ITGB8, Integrin beta in Sus scrofa [A0A287AWW4]

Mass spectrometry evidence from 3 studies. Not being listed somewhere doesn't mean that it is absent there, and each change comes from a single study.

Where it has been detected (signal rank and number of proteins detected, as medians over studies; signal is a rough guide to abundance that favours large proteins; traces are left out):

- stomach pylorus — rank 1300 of 3000 (1 study)
- duodenum — rank 1500 of 3500 (1 study)
- caudate nucleus — rank 2200 of 5100 (1 study)
- cecum — rank 2000 of 3500 (1 study)
- pancreatic ductal organoids — rank 4500 of 8300 (1 study)